COL6A3 Uncharacterized protein in Cavia porcellus [A0A286XZP1]

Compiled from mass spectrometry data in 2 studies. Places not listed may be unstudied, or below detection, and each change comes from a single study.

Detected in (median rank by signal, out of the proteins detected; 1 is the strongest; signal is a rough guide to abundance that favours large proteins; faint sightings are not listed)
sclera	#13 of 6100 (1 study)
cochlea	#60 of 1300 (1 study)
choroid	#400 of 6700 (1 study)